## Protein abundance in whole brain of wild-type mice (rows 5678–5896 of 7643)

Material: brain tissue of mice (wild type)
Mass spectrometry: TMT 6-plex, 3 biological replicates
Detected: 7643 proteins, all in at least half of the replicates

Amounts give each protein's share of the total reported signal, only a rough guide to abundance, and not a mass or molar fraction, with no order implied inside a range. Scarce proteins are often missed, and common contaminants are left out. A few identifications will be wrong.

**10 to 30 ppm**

Abcb6
Abcd1
Actr8
Acvr1
Adam9
Adra2a
Alkbh6
Ank
Apbb1ip
Apoc3
Arf2
Arid2
Asphd2
Atg13
B3glct
Bbs5
Bche
Btbd10
C2cd2
Ca11
Cables1
Cables2
Cand2
Car10
Cbln3
Cbr2
Cbx8
Ccdc85c
Cd99l2
Cecr6
Cers2
Cers6
Chadl
Chrm1
Cnih2
Cnot9
Cnst
Cpn2
Cyb5r4
Degs1
Dennd6a
Dipk1b
Dnajc27
Dnttip2
Dpf2
Drap1
Dusp28
Enpp2
Erbb4
Ercc3
Evi2a
Exosc8
Faim2
Fdft1
Fkbpl
Fnbp4
Fnip1
Frmpd3
Fstl5
Glra1
Gmeb1
Gns
Gpc6
Gpr37
Gpx3
Grcc10
Grin2c
Gstt2
Gtf2h4
Gusb
Hemk2
Hirip3
Hk2
Icmt
Igh
Inpp5d
Ints11
Kank1
Kcnc4
Kcnip3
Kcnn3
Keap1
Klhl29
Lancl3
Lingo2
Lingo3
Lipt2
Lmf1
Lpcat2
Lrch1
Lrch2
Lrp8
Lyrm2
Magee2
Mapda
Mapk14
Mapk8ip2
Mbnl1
Mdn1
Med16
Men1
Mettl13
Mettl14
mKIAA1042
Mon1a
Morf4l1
Mrc1
Mrm1
Mthfsd
Mvd
N4bp3
Nav3
Nelfe
Nfib
Niban1
Nme7
Nmnat3
Nop14
Nptx2
Nr2c2
Nr2f1
Ntpcr
Nudt19
Nup43
Oard1
Ogfod1
Parg
Parn
Pecam1
Pex11b
Pex13
Pggt1b
Phactr4
Phax
Phykpl
Pih1d1
Pja1
Pm20d1
Podxl2
Polb
Polr2j
Pon1
Ppil2
Pum2
Pwp1
Q8VE95 – UPF0598 protein C8orf82 homolog
Q91WD4 – UPF0415 protein C7orf25 homolog
R3hdm1
Ranbp10
Rbfox3
Rell2
Rit2
Rnf11
Rnf146
Rpap1
Rps6kb1
Rragd
Rrm2b
Rsrc1
S100a11
S100a16
S1pr5
Scaf4
Sf3b5
Sgsm2
Sh3rf1
Shd
Siah1a
Sik2
Sike1
Slc13a4
Slc15a2
Slc18a3
Slc33a1
Slit2
Slitrk4
Smarcad1
Smg8
Smn1
Smug1
Snrpd1
Snupn
Srp9
Stambpl1
Stxbp4
Svil
Sytl5
Tbc1d22b
Tbc1d9
Tfe3
Tle5
Tmeff2
Tmem222
Tmem263
Tmem9b
Tpst1
Trmt2a
Trmt5
Trp53bp2
Tsc22d3
Tspan14
Ttc8
Tyw3
Ubac2
Ube2d1
Utp20
Wdr17
Wdr35
Wdr6
Wdtc1
Xpo4
Ybx1
Zc3h12b
Zc3hav1
Zcchc17
Zeb2
Zhx2
Znf24
Zrsr1